NVJ1 – Nucleus-vacuole junction protein 1, Saccharomyces cerevisiae

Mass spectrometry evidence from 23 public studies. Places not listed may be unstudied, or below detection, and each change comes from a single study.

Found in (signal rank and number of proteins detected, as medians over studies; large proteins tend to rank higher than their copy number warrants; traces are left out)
  colonies — #1600 of 2500 (1 study)
  cultured cells — #2300 of 3700 (15 studies, middle half 1600 to 2600)

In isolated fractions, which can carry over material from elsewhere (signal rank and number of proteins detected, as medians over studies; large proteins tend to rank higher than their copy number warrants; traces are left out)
  cultured cells, ER membranes, Elo3 immunoisolation — #360 of 2100 (1 study)
  cultured cells, ER membranes, Rtn1 immunoisolation — #500 of 2300 (1 study)

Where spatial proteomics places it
  nuclear envelope — yeast cells

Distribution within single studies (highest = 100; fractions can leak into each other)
  fractions of cultured cells: ER membranes, Rtn1 immunoisolation 100, carbonate-washed membranes 34, crude membranes 13, whole 8
  fractions of cultured cells: 6,000 g pellet 100, 3,000 g pellet 73, 1,000 g pellet 41, 12,000 g pellet 20

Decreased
  whole-cell extract of alpha-factor G1-arrested Saccharomyces cerevisiae cells | Zeocin vs untreated, in arp8 deletion cells | 1.4× (n=3)
  Saccharomyces cerevisiae anchor-away strain cells | Hsf1 depletion with Msn2/Msn4 deletion vs control strain, at 37 °C for 30 min | 1.9× (n=3)
  Saccharomyces cerevisiae anchor-away strain cells | Hsf1 depletion with Msn2/Msn4 deletion vs control strain, at 42 °C for 30 min | 2.7× (n=3)
  Saccharomyces cerevisiae cells | 2 h recovery vs YPE growth, wild type | 1.7× (n=3)
  Saccharomyces cerevisiae cells grown on synthetic minimal glucose medium for 24 h | PMR1 deletion vs wild type | 1.3× (n=3)
  Saccharomyces cerevisiae W303-derived yeast cells | pho81 deletion vs wild type, both under phosphate starvation | 1.5× (n=3)
  Saccharomyces cerevisiae W303-derived yeast cells | atg13 pho81 double deletion vs wild type, both under nitrogen starvation | 1.6× (n=3)

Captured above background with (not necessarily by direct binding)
  streptavidin pull-downs from Saccharomyces cerevisiae cells overexpressing Pex3 under the TEF1 promoter, grown in YPAD with biotin | Pex3-TurboID pull-down vs control without TurboID, both with 100 µM biotin for 3 h | quantified only in Pex3-TurboID (n=3)

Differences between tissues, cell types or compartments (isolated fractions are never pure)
  Saccharomyces cerevisiae cells expressing Elo3 bait grown in SCD complete medium | Elo3-isolated ER membranes vs whole cell lysate | 21× higher (n=3)
  Saccharomyces cerevisiae cells expressing Rtn1 bait grown in SCD complete medium | Rtn1-isolated ER membranes vs whole cell lysate | 15× higher (n=3)

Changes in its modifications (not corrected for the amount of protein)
  S156 phosphorylation (P38881): Saccharomyces cerevisiae cells grown in SD medium | 8 days of starvation vs exponential growth, both untreated | 95× higher (n=3)
  S156 phosphorylation (P38881): Saccharomyces cerevisiae cells grown in SD medium | heat shock vs exponential growth, both untreated | 6.6× higher (n=3)
  S156 phosphorylation (P38881): Saccharomyces cerevisiae BY4741 cells | starvation vs exponential growth | 32× higher (n=2)
  S182 phosphorylation (P38881): Saccharomyces cerevisiae wild-type cells grown in synthetic dextrose complete medium | nitrogen starvation vs exponential growth, wild type | 1.7× higher (n=6)
  S190 phosphorylation (P38881): Saccharomyces cerevisiae cells grown in SD medium | 8 days of starvation vs exponential growth, both untreated | 11× higher (n=3)
  S199 phosphorylation (P38881): Saccharomyces cerevisiae wild-type cells grown in synthetic dextrose complete medium | nitrogen starvation vs exponential growth, wild type | 1.7× higher (n=6)
  S250 phosphorylation (P38881): Saccharomyces cerevisiae cells grown in synthetic dextrose complete medium | rapamycin for 1 h vs untreated, in npr1 deletion cells | 2.8× lower (n=3)
  S250 phosphorylation (P38881): Saccharomyces cerevisiae wild-type cells grown in synthetic dextrose complete medium | nitrogen starvation vs exponential growth, wild type | 3.4× lower (n=6)
  S285 phosphorylation (P38881): Saccharomyces cerevisiae wild-type cells grown in synthetic dextrose complete medium | nitrogen starvation vs exponential growth, wild type | 2.5× higher (n=6)
  T251 phosphorylation (P38881): W303 Saccharomyces cerevisiae cells synchronized in G1 with alpha factor and released | nocodazole mitotic arrest (90 min) vs early S-phase (30 min) after release from G1 | 2.6× lower (n=3)
  T251 phosphorylation (P38881): Saccharomyces cerevisiae cells grown in SD medium | heat shock vs exponential growth, both untreated | 3.6× lower (n=3)
  T251 phosphorylation (P38881): Saccharomyces cerevisiae wild-type cells grown in synthetic dextrose complete medium | nitrogen starvation vs exponential growth, wild type | 2.5× higher (n=6)
  T251 phosphorylation (P38881): Saccharomyces cerevisiae BY4741 cells | starvation vs exponential growth | 3.6× higher (n=2)